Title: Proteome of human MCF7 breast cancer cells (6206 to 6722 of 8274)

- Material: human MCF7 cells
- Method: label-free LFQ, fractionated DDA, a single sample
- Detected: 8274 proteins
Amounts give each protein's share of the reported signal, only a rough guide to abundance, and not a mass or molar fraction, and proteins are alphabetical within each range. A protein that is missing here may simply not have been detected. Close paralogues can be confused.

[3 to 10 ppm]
ABCA3 (Phospholipid-transporting ATPase ABCA3); ACD (Adrenocortical dysplasia protein homolog); ACTR6 (Actin-related protein 6); ADCY6 (Adenylate cyclase type 6); ADGRG1 (Adhesion G-protein coupled receptor G1); AHCYL2 (Adenosylhomocysteinase 3); AKTIP (AKT-interacting protein); ALG11 (GDP-Man:Man(3)GlcNAc(2)-PP-Dol alpha-1,2-mannosyltransferase); ALG12 (Dol-P-Man:Man(7)GlcNAc(2)-PP-Dol alpha-1,6-mannosyltransferase); ALMS1 (Centrosome-associated protein ALMS1); ANKRD11 (Ankyrin repeat domain-containing protein 11); ANKRD16 (Ankyrin repeat domain-containing protein 16); ANKRD40 (Ankyrin repeat domain-containing protein 40).
AP1S3 (AP-1 complex subunit sigma-3); AP5S1 (AP-5 complex subunit sigma-1); ARHGEF10L (Rho guanine nucleotide exchange factor 10-like protein); ARHGEF26 (Rho guanine nucleotide exchange factor 26); ARL6 (ADP-ribosylation factor-like protein 6); ARSA (Arylsulfatase A); ASDURF (ASNSD1 upstream open reading frame protein); ATP13A3 (Polyamine-transporting ATPase 13A3); ATP2C2 (Calcium-transporting ATPase type 2C member 2); B2R4A2 (Cytochrome b-c1 complex subunit 7); B3GNT3 (N-acetyllactosaminide beta-1,3-N-acetylglucosaminyltransferase 3); B3KVU7 (cDNA FLJ41544 fis, clone CERVX2002430, highly similar to Vesicle-associated membrane protein-associated protein B/C); B4DM08 (Cytochrome c oxidase assembly factor 6 homolog).
B4GALT3 (Beta-1,4-galactosyltransferase 3); B4GALT6 (Beta-1,4-galactosyltransferase 6); BAHCC1 (BAH and coiled-coil domain-containing protein 1); BATF (Basic leucine zipper transcriptional factor ATF-like); BCL11B (B-cell lymphoma/leukemia 11B); BCL9 (B-cell CLL/lymphoma 9 protein); BDP1 (Transcription factor TFIIIB component B'' homolog); BHLHE40 (Class E basic helix-loop-helix protein 40); BIRC2 (Baculoviral IAP repeat-containing protein 2); BMAL1 (Basic helix-loop-helix ARNT-like protein 1); BORCS8 (BLOC-1-related complex subunit 8); BTBD2 (BTB/POZ domain-containing protein 2); C19orf25 (UPF0449 protein C19orf25).
C1orf174 (UPF0688 protein C1orf174); C1orf52 (UPF0690 protein C1orf52); CALHM2 (Calcium homeostasis modulator protein 2); CAMKK2 (Calcium/calmodulin-dependent protein kinase kinase 2); CARNMT1 (Carnosine N-methyltransferase); CBR4 (3-oxoacyl-[acyl-carrier-protein] reductase); CCDC120 (Coiled-coil domain-containing protein 120); CD320 (CD320 antigen); CD81 (CD81 antigen); CDC25C (M-phase inducer phosphatase 3); CDK18 (Cyclin-dependent kinase 18); CDR2 (Cerebellar degeneration-related protein 2); CDR2L (Cerebellar degeneration-related protein 2-like).
CDS1 (Phosphatidate cytidylyltransferase 1); CDYL2 (Chromodomain Y-like protein 2); CEACAM1 (Cell adhesion molecule CEACAM1); CENPM (Centromere protein M); CEP44 (Centrosomal protein of 44 kDa); CEP83 (Centrosomal protein of 83 kDa); CINP (Cyclin-dependent kinase 2-interacting protein); CLIP2 (CAP-Gly domain-containing linker protein 2); CLK1 (Dual specificity protein kinase CLK1); CLOCK (Circadian locomoter output cycles protein kaput); CLSPN (Claspin); CMBL (Carboxymethylenebutenolidase homolog); COX18 (Cytochrome c oxidase assembly protein COX18, mitochondrial).
CRACR2A (EF-hand calcium-binding domain-containing protein 4B); CROT (Peroxisomal carnitine O-octanoyltransferase); CSRP2 (Cysteine and glycine-rich protein 2); CYP4F11 (Cytochrome P450 4F11); DAB2IP (Disabled homolog 2-interacting protein); DCAF16 (DDB1- and CUL4-associated factor 16); DCAF4 (DDB1- and CUL4-associated factor 4); DCP2 (m7GpppN-mRNA hydrolase); DCUN1D3 (DCN1-like protein 3); DENND1A (DENN domain-containing protein 1A); DENND2C (DENN domain-containing protein 2C); DENND4B (DENN domain-containing protein 4B); DESI1 (Desumoylating isopeptidase 1).
DGKH (Diacylglycerol kinase eta); DNAJC16 (DnaJ homolog subfamily C member 16); DNMT3B (DNA (cytosine-5)-methyltransferase 3B); DTWD1 (tRNA-uridine aminocarboxypropyltransferase 1); DYNC2I1 (Cytoplasmic dynein 2 intermediate chain 1); EBAG9 (Receptor-binding cancer antigen expressed on SiSo cells); EEF2KMT/FAM86B1/FAM86B2 (Protein-lysine N-methyltransferase EEF2KMT); EIF2AK1 (Eukaryotic translation initiation factor 2-alpha kinase 1); EMB (Embigin); ENO3 (Beta-enolase); ENTPD2 (Ectonucleoside triphosphate diphosphohydrolase 2); EPB41L4B (Band 4.1-like protein 4B); EPG5 (Ectopic P granules protein 5 homolog).
EPN3 (Epsin-3); ERBB3 (Receptor tyrosine-protein kinase erbB-3); ERVK3-1 (Endogenous retrovirus group K3 member 1); ESCO1 (N-acetyltransferase ESCO1); EZH1 (Histone-lysine N-methyltransferase EZH1); FAAP100 (Fanconi anemia core complex-associated protein 100); FAM111A (Serine protease FAM111A); FAM174A (Membrane protein FAM174A); FAM184A (Protein FAM184A); FAM3A (Protein FAM3A); FAT1 (Protocadherin Fat 1); FBXL12 (F-box/LRR-repeat protein 12); FBXO38 (F-box only protein 38).
FBXO4 (F-box only protein 4); FBXO42 (F-box only protein 42); FBXO45 (F-box/SPRY domain-containing protein 1); FBXW8 (F-box/WD repeat-containing protein 8); FCHSD1 (F-BAR and double SH3 domains protein 1); FCHSD2 (F-BAR and double SH3 domains protein 2); FEM1B (Protein fem-1 homolog B); FGFR1OP2 (FGFR1 oncogene partner 2); FHIP1B (FHF complex subunit HOOK-interacting protein 1B); FIG4 (Polyphosphoinositide phosphatase); FIGNL1 (Fidgetin-like protein 1); FKBPL (FK506-binding protein-like); FLVCR1 (Choline/ethanolamine transporter FLVCR1).
FLVCR2 (Choline/ethanolamine transporter FLVCR2); FOXJ3 (Forkhead box protein J3); FRA10AC1 (Protein FRA10AC1); FRK (Tyrosine-protein kinase FRK); FRMPD4 (FERM and PDZ domain-containing protein 4); GAB1 (GRB2-associated-binding protein 1); GALNT10 (Polypeptide N-acetylgalactosaminyltransferase 10); GALNT12 (Polypeptide N-acetylgalactosaminyltransferase 12); GALNT14 (Polypeptide N-acetylgalactosaminyltransferase 14); GCAT (2-amino-3-ketobutyrate coenzyme A ligase, mitochondrial); GCOM1 (DNA-directed RNA polymerase II subunit GRINL1A); GDF15 (Growth/differentiation factor 15); GET1 (Guided entry of tail-anchored proteins factor 1).
GGT7 (Glutathione hydrolase 7); GLB1L2 (Beta-galactosidase-1-like protein 2); GLIPR2 (Golgi-associated plant pathogenesis-related protein 1); GLMP (Glycosylated lysosomal membrane protein); GMNN (Geminin); GNPTG (N-acetylglucosamine-1-phosphotransferase subunit gamma); GPN3 (GPN-loop GTPase 3); GRAMD1A (Protein Aster-A); GRHL1 (Grainyhead-like protein 1 homolog); GSTCD (Glutathione S-transferase C-terminal domain-containing protein); GTF3A (Transcription factor IIIA); GUF1 (Translation factor GUF1, mitochondrial); GZF1 (GDNF-inducible zinc finger protein 1).
HAUS7 (HAUS augmin-like complex subunit 7); HAUS8 (HAUS augmin-like complex subunit 8); HDAC10 (Polyamine deacetylase HDAC10); HERPUD1 (Homocysteine-responsive endoplasmic reticulum-resident ubiquitin-like domain member 1 protein); HIPK1 (Homeodomain-interacting protein kinase 1); ICMT (Protein-S-isoprenylcysteine O-methyltransferase); IFT172 (Intraflagellar transport protein 172 homolog); IFT20 (Intraflagellar transport protein 20 homolog); IFT46 (Intraflagellar transport protein 46 homolog); IL17RA (Interleukin-17 receptor A); IMPA2 (Inositol monophosphatase 2); INPP5A (Inositol polyphosphate-5-phosphatase A); IPMK (Inositol polyphosphate multikinase).
IQSEC2 (IQ motif and SEC7 domain-containing protein 2); IRS2 (Insulin receptor substrate 2); ITFG2 (KICSTOR complex protein ITFG2); JADE3 (Protein Jade-3); JMY (Junction-mediating and -regulatory protein); KANSL1 (KAT8 regulatory NSL complex subunit 1); KANSL2 (KAT8 regulatory NSL complex subunit 2); KAT2A (Histone acetyltransferase KAT2A); KAT5 (Histone acetyltransferase KAT5); KCTD15 (BTB/POZ domain-containing protein KCTD15); KLF16 (Krueppel-like factor 16); KLHDC2 (Kelch domain-containing protein 2); KLHL7 (Kelch-like protein 7).
KNL1 (Outer kinetochore KNL1 complex subunit KNL1); KPTN (KICSTOR complex protein kaptin); LAPTM4A (Lysosomal-associated transmembrane protein 4A); LCMT2 (tRNA wybutosine-synthesizing protein 4); LDLRAP1 (Low density lipoprotein receptor adapter protein 1); LIAT1 (Protein LIAT1); LIMK1 (LIM domain kinase 1); LIN54 (Protein lin-54 homolog); LMBR1 (Limb region 1 protein homolog); LONRF2 (LON peptidase N-terminal domain and RING finger protein 2); LPIN1 (Phosphatidate phosphatase LPIN1); LRIF1 (Ligand-dependent nuclear receptor-interacting factor 1); LRRC15 (Leucine-rich repeat-containing protein 15).
LRRC20 (Leucine-rich repeat-containing protein 20); LTBR (Tumor necrosis factor receptor superfamily member 3); LYSMD1 (LysM and putative peptidoglycan-binding domain-containing protein 1); MAD2L1BP (MAD2L1-binding protein); MANBAL (Protein MANBAL); MAP4K2 (Mitogen-activated protein kinase kinase kinase kinase 2); MARCHF6 (E3 ubiquitin-protein ligase MARCHF6); MARF1 (Meiosis regulator and mRNA stability factor 1); MAU2 (MAU2 chromatid cohesion factor homolog); MBNL2 (Muscleblind-like protein 2); MBNL3 (Muscleblind-like protein 3); MBTPS1 (Membrane-bound transcription factor site-1 protease); MED7 (Mediator of RNA polymerase II transcription subunit 7).
MEIS2 (Homeobox protein Meis2); METTL17 (Ribosome assembly protein METTL17, mitochondrial); METTL8 (tRNA N(3)-cytidine methyltransferase METTL8, mitochondrial); MFSD6 (Major facilitator superfamily domain-containing protein 6); MIER3 (Mesoderm induction early response protein 3); MINK1 (Misshapen-like kinase 1); MITD1 (MIT domain-containing protein 1); MLX (Max-like protein X); MPV17L2 (Mpv17-like protein 2); MRS2 (Magnesium transporter MRS2 homolog, mitochondrial); MT2A (Metallothionein-2); MTERF4 (Transcription termination factor 4, mitochondrial); MTMR9 (Myotubularin-related protein 9).
MTNAP1 (Mitochondrial nucleoid-associated protein 1); NABP2 (SOSS complex subunit B1); NBEAL1 (Neurobeachin-like protein 1); NCOA2 (Nuclear receptor coactivator 2); NDOR1 (NADPH-dependent diflavin oxidoreductase 1); NDRG2 (Protein NDRG2); NDUFAF5 (Arginine-hydroxylase NDUFAF5, mitochondrial); NET1 (Neuroepithelial cell-transforming gene 1 protein); NME6 (Nucleoside diphosphate kinase 6); NOCT (Nocturnin); NOGOC (Reticulon); NUDT18 (8-oxo-dGDP phosphatase NUDT18); OBI1 (ORC ubiquitin ligase 1).
OBSCN (Obscurin); OBSL1 (Obscurin-like protein 1); OPTN (Optineurin); ORMDL1 (ORM1-like protein 1); OSBPL6 (Oxysterol-binding protein-related protein 6); OSCP1 (Protein OSCP1); OTUB2 (Ubiquitin thioesterase OTUB2); PALM2AKAP2 (PALM2 and AKAP2 fusion); PAPOLG (Poly(A) polymerase gamma); PARVB (Beta-parvin); PASK (PAS domain-containing serine/threonine-protein kinase); PBX1 (Pre-B-cell leukemia transcription factor 1); PCOLN3.
PDRG1 (p53 and DNA damage-regulated protein 1); PFKFB4 (6-phosphofructo-2-kinase/fructose-2,6-bisphosphatase 4); PHLDB3 (Pleckstrin homology-like domain family B member 3); PIAS1 (E3 SUMO-protein ligase PIAS1); PKN3 (Serine/threonine-protein kinase N3); PLD2 (Phospholipase D2); PNPLA2 (Patatin-like phospholipase domain-containing protein 2); POLD4 (DNA polymerase delta subunit 4); POLL (DNA polymerase lambda); POLR3H (DNA-directed RNA polymerase III subunit RPC8); POLR3K (DNA-directed RNA polymerase III subunit RPC10); POMT2 (Protein O-mannosyl-transferase 2); PPP1R14C (Protein phosphatase 1 regulatory subunit 14C).
PPP2R3A (Serine/threonine-protein phosphatase 2A regulatory subunit B'' subunit alpha); PRKCQ (Protein kinase C theta type); PRRT3 (Proline-rich transmembrane protein 3); PUSL1 (tRNA pseudouridine synthase-like 1); R3HDM4 (R3H domain-containing protein 4); RAB4B (Ras-related protein Rab-4B); RABL2B/RABL2A (Rab-like protein 2B); RAF1 (RAF proto-oncogene serine/threonine-protein kinase); RALGPS2 (Ras-specific guanine nucleotide-releasing factor RalGPS2); RALY (RNA-binding protein Raly); RASA3 (Ras GTPase-activating protein 3); RASSF7 (Ras association domain-containing protein 7); RBAK (RB-associated KRAB zinc finger protein).
RBBP8 (DNA endonuclease RBBP8); RC3H2 (Roquin-2); RCCD1 (RCC1 domain-containing protein 1); RHOB (Rho-related GTP-binding protein RhoB); RHOD (Rho-related GTP-binding protein RhoD); RIOK3 (Serine/threonine-protein kinase RIO3); RNASEL (2-5A-dependent ribonuclease); RNF223 (RING finger protein 223); RNF5 (E3 ubiquitin-protein ligase RNF5); RNF7 (RING-box protein 2); ROGDI (Protein rogdi homolog); RPL39/RPL39P5 (Large ribosomal subunit protein eL39); RPP14 (Ribonuclease P protein subunit p14).
RPUSD4 (Pseudouridylate synthase RPUSD4, mitochondrial); RUFY3 (Protein RUFY3); RUNDC1 (RUN domain-containing protein 1); SAMD4A (Protein Smaug homolog 1); SCRN3 (Secernin-3); SELENOF (Selenoprotein F); SELENOH (Selenoprotein H); SELENOS (Selenoprotein S); SEMA3B (Semaphorin-3B); SEMA4B (Semaphorin-4B); SETD1B (Histone-lysine N-methyltransferase SETD1B); SFXN2 (Sideroflexin-2); SH2D3A (SH2 domain-containing protein 3A).
SHB (SH2 domain-containing adapter protein B); SINHCAF (SIN3-HDAC complex-associated factor); SIRT7 (NAD-dependent protein deacetylase sirtuin-7); SIX4 (Homeobox protein SIX4); SLC25A46 (Mitochondrial outer membrane protein SLC25A46); SLC2A6 (Solute carrier family 2, facilitated glucose transporter member 6); SLC2A8 (Solute carrier family 2, facilitated glucose transporter member 8); SLC30A9; SLC38A9 (Neutral amino acid transporter 9); SLC6A9 (Sodium- and chloride-dependent glycine transporter 1); SMIM13 (Small integral membrane protein 13); SMIM20 (Small integral membrane protein 20); SNUPN (Snurportin-1).
SPACIA2 (Synoviocyte proliferation associated in collagen-induced arthritis 2); SPG11 (Spatacsin); SPIRE1 (Protein spire homolog 1); SPRYD3 (SPRY domain-containing protein 3); SREBF1 (Sterol regulatory element-binding protein 1); STARD3NL (STARD3 N-terminal-like protein); SYNJ2 (Synaptojanin-2); TADA1 (Transcriptional adapter 1); TARS3 (Threonine--tRNA ligase 2, cytoplasmic); TASP1 (Threonine aspartase 1); TBCK (TBC domain-containing protein kinase-like protein); TENT4B (Terminal nucleotidyltransferase 4B); TGFB1 (Transforming growth factor beta-1 proprotein).
TGFBR1 (TGF-beta receptor type-1); TLCD3A (TLC domain-containing protein 3A); TLK1 (Serine/threonine-protein kinase tousled-like 1); TMEM115 (Transmembrane protein 115); TMEM132A (Transmembrane protein 132A); TMEM222 (Transmembrane protein 222); TMEM231 (Transmembrane protein 231); TMLHE (Trimethyllysine dioxygenase, mitochondrial); TNK1 (Non-receptor tyrosine-protein kinase TNK1); TOP1MT (DNA topoisomerase I); TRAM2 (Translocating chain-associated membrane protein 2); TRAPPC2/TRAPPC2B (Trafficking protein particle complex subunit 2); TSC22D3 (TSC22 domain family protein 3).
TSKU (Tsukushi); TTC7A (Tetratricopeptide repeat protein 7A); TTYH3 (Protein tweety homolog 3); TUBGCP6 (Gamma-tubulin complex component 6); TXNL4B (Thioredoxin-like protein 4B); UBAP1 (Ubiquitin-associated protein 1); UCK1 (Uridine-cytidine kinase 1); UQCC6 (Ubiquinol-cytochrome c reductase complex assembly factor 6); URGCP (Up-regulator of cell proliferation); USP1 (Ubiquitin carboxyl-terminal hydrolase 1); VASN (Vasorin); VPS37B (Vacuolar protein sorting-associated protein 37B); VPS41 (Vacuolar protein sorting-associated protein 41 homolog).
WDR20 (WD repeat-containing protein 20); WDR24 (GATOR2 complex protein WDR24); WWC1 (Protein KIBRA); WWTR1 (WW domain-containing transcription regulator protein 1); XPA (DNA repair protein complementing XP-A cells); ZBED6 (Zinc finger BED domain-containing protein 6); ZBTB2 (Zinc finger and BTB domain-containing protein 2); ZBTB33 (Transcriptional regulator Kaiso); ZCCHC17 (Zinc finger CCHC domain-containing protein 17); ZFYVE26 (Zinc finger FYVE domain-containing protein 26); ZKSCAN8 (Zinc finger protein with KRAB and SCAN domains 8); ZNF106 (Zinc finger protein 106); ZNF362 (Zinc finger protein 362).
ZNF460 (Zinc finger protein 460); ZNF688 (Zinc finger protein 688); ZNF836 (Zinc finger protein 836); ZNRF1 (E3 ubiquitin-protein ligase ZNRF1); ZRSR2/ZRSR2P1 (U2 small nuclear ribonucleoprotein auxiliary factor 35 kDa subunit-related protein 2).

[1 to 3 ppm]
A0A2R8Y611; A8K6D4 (NAD kinase); ABHD2 (Monoacylglycerol lipase ABHD2); ABHD5 (1-acylglycerol-3-phosphate O-acyltransferase ABHD5); ACYP2 (Acylphosphatase-2); ADAT2 (tRNA-specific adenosine deaminase 2); AFAP1 (Actin filament-associated protein 1); ALKBH6 (Probable RNA/DNA demethylase ALKBH6); AMMECR1 (Nuclear protein AMMECR1); AP3M2 (AP-3 complex subunit mu-2); ASPM (Abnormal spindle-like microcephaly-associated protein).
ATP7A (Copper-transporting ATPase 1); BANP (Protein BANP); BARGIN (Bargin); BCORL1 (BCL-6 corepressor-like protein 1); BIRC5 (Baculoviral IAP repeat-containing protein 5); BLTP3B (Bridge-like lipid transfer protein family member 3B); BUB1 (Mitotic checkpoint serine/threonine-protein kinase BUB1); C11orf52 (Uncharacterized protein C11orf52); C3orf33 (Protein C3orf33); CABLES1 (CDK5 and ABL1 enzyme substrate 1); CBLB (E3 ubiquitin-protein ligase CBL-B).
CCDC71L (Coiled-coil domain-containing protein 71L); CENATAC (Centrosomal AT-AC splicing factor); CEP135 (Centrosomal protein of 135 kDa); CEP192 (Centrosomal protein of 192 kDa); CHFR (E3 ubiquitin-protein ligase CHFR); CHTF8 (Chromosome transmission fidelity protein 8 homolog); CLDND1 (Claudin domain-containing protein 1); CLN5 (Bis(monoacylglycero)phosphate synthase CLN5); COL9A2 (Collagen alpha-2(IX) chain); DCAF15 (DDB1- and CUL4-associated factor 15); DCAF6 (DDB1- and CUL4-associated factor 6).
DIP2C (Disco-interacting protein 2 homolog C); DPY19L4 (Probable C-mannosyltransferase DPY19L4); DTX2 (Probable E3 ubiquitin-protein ligase DTX2); ELP5 (Elongator complex protein 5); ESCO2 (N-acetyltransferase ESCO2); ETV6 (Transcription factor ETV6); FAM168A (Protein FAM168A); FAM76B (Protein FAM76B); FAS (Tumor necrosis factor receptor superfamily member 6); FBXW5 (F-box/WD repeat-containing protein 5); FER (Tyrosine-protein kinase Fer).
FGD4 (FYVE, RhoGEF and PH domain-containing protein 4); FOSL2 (Fos-related antigen 2); FOXJ2 (Forkhead box protein J2); FSAF1 (40S small subunit processome assembly factor 1); GLRX2 (Glutaredoxin-2, mitochondrial); GNG7 (Guanine nucleotide-binding protein G(I)/G(S)/G(O) subunit gamma-7); GNPAT (Dihydroxyacetone phosphate acyltransferase); GRPEL2 (GrpE protein homolog 2, mitochondrial); GXYLT1 (Glucoside xylosyltransferase 1); H7C1Q1 (Cytosolic arginine sensor for mTORC1 subunit 1); HECA (Headcase protein homolog).
IFRD1 (Interferon-related developmental regulator 1); IFT140 (Intraflagellar transport protein 140 homolog); IRF9 (Interferon regulatory factor 9); ITPR1 (Inositol 1,4,5-trisphosphate receptor); KLHL42 (Kelch-like protein 42); LMF1 (Lipase maturation factor 1); LRP8 (Low-density lipoprotein receptor-related protein 8); MACC1 (Metastasis-associated in colon cancer protein 1); MAPRE2 (Microtubule-associated protein RP/EB family member 2); MARVELD3 (MARVEL domain-containing protein 3); MBLAC1 (Metallo-beta-lactamase domain-containing protein 1).
MBOAT2 (Membrane-bound glycerophospholipid O-acyltransferase 2); MCM10 (Protein MCM10 homolog); MED31 (Mediator of RNA polymerase II transcription subunit 31); MELK (Maternal embryonic leucine zipper kinase); MGLL (Monoglyceride lipase); MLLT3 (Protein AF-9); MMADHC (Cobalamin trafficking protein CblD); MOSPD1 (Motile sperm domain-containing protein 1); MRM2 (rRNA methyltransferase 2, mitochondrial); MTCL1 (Microtubule cross-linking factor 1); MUL1 (Mitochondrial ubiquitin ligase activator of NFKB 1).
MUS81 (Structure-specific endonuclease subunit MUS81); MYH7B (Myosin-7B); NAA40 (N-alpha-acetyltransferase 40); NDFIP1 (NEDD4 family-interacting protein 1); NDST1 (Bifunctional heparan sulfate N-deacetylase/N-sulfotransferase 1); NFKBIE (NF-kappa-B inhibitor epsilon); NIPA1 (Magnesium transporter NIPA1); NRGN (Neurogranin); NT5C3B (7-methylguanosine phosphate-specific 5'-nucleotidase); NUDT7 (Peroxisomal coenzyme A diphosphatase NUDT7); OSGEPL1 (tRNA N6-adenosine threonylcarbamoyltransferase, mitochondrial).
PHLDB1 (Pleckstrin homology-like domain family B member 1); PIAS3 (E3 SUMO-protein ligase PIAS3); PIBF1 (Progesterone-induced-blocking factor 1); PIGW (Glucosaminyl-phosphatidylinositol-acyltransferase PIGW); PKIG (cAMP-dependent protein kinase inhibitor gamma); PKNOX1 (Homeobox protein PKNOX1); PLEKHG2 (Pleckstrin homology domain-containing family G member 2); PNPLA4 (Patatin-like phospholipase domain-containing protein 4); PPP1R35 (Protein phosphatase 1 regulatory subunit 35); PPP2R2D (Serine/threonine-protein phosphatase 2A 55 kDa regulatory subunit B delta isoform); PRAG1 (Inactive tyrosine-protein kinase PRAG1).
PRELID3B (PRELI domain containing protein 3B); PRICKLE3 (Prickle planar cell polarity protein 3); PROSER2 (Proline and serine-rich protein 2); PRR3 (Proline-rich protein 3); PRXL2B (Prostamide/prostaglandin F synthase); PTDSS2 (Phosphatidylserine synthase 2); PUS7L (Pseudouridylate synthase PUS7L); PVR (Poliovirus receptor); Q6ZT73 (cDNA FLJ44903 fis, clone BRAMY3005184, highly similar to Mus musculus ankyrin 3, epithelial (Ank3)); RAB11A (Ras-related protein Rab-11A); RAB15 (Ras-related protein Rab-15).
RAB2B (Ras-related protein Rab-2B); RBBP8NL (RBBP8 N-terminal-like protein); RBM23 (Probable RNA-binding protein 23); RCOR3 (REST corepressor 3); RWDD2B (RWD domain-containing protein 2B); SASS6 (Spindle assembly abnormal protein 6 homolog); SCNM1 (Sodium channel modifier 1); SEC61G (Protein transport protein Sec61 subunit gamma); SENP6 (Sentrin-specific protease 6); SGTB (Small glutamine-rich tetratricopeptide repeat-containing protein beta); SH3TC1 (SH3 domain and tetratricopeptide repeat-containing protein 1).
SIK3 (Serine/threonine-protein kinase SIK3); SIVA1 (Apoptosis regulatory protein Siva); SLC20A1 (Sodium-dependent phosphate transporter 1); SLC25A36 (Solute carrier family 25 member 36); SLC31A1 (High affinity copper uptake protein 1); SNAP47 (Synaptosomal-associated protein 47); SNX14 (Sorting nexin-14); SREK1IP1 (Protein SREK1IP1); TAB3 (TGF-beta-activated kinase 1 and MAP3K7-binding protein 3); TAF3 (Transcription initiation factor TFIID subunit 3); TAF5L (TAF5-like RNA polymerase II p300/CBP-associated factor-associated factor 65 kDa subunit 5L).
TBC1D25 (TBC1 domain family member 25); TBCEL (Tubulin-specific chaperone cofactor E-like protein); TBX3 (T-box transcription factor TBX3); TIAM1 (Rho guanine nucleotide exchange factor TIAM1); TLE5 (TLE family member 5); TM2D3 (TM2 domain-containing protein 3); TMEM120B (Transmembrane protein 120B); TMEM175 (Endosomal/lysosomal proton channel TMEM175); TMEM39A (Transmembrane protein 39A); TPRG1L (Tumor protein p63-regulated gene 1-like protein); TRIM44 (Tripartite motif-containing protein 44).
TRNAU1AP (tRNA selenocysteine 1-associated protein 1); ULK3 (Serine/threonine-protein kinase ULK3); VCPKMT (Protein N-lysine methyltransferase METTL21D); VPS26C (Vacuolar protein sorting-associated protein 26C); WDR45B (WD repeat domain phosphoinositide-interacting protein 3); YIPF2 (Protein YIPF2); ZC2HC1A (Zinc finger C2HC domain-containing protein 1A); ZCCHC3 (Zinc finger CCHC domain-containing protein 3); ZCCHC7 (Zinc finger CCHC domain-containing protein 7); ZNF503 (Zinc finger protein 503); ZNF516 (Zinc finger protein 516).
ZNF652 (Zinc finger protein 652); ZNF689 (Zinc finger protein 689); ZNF7 (Zinc finger protein 7); ZNHIT3 (Zinc finger HIT domain-containing protein 3); ZNRF2 (E3 ubiquitin-protein ligase ZNRF2); ZSWIM8 (Zinc finger SWIM domain-containing protein 8); ZYG11B (Protein zyg-11 homolog B).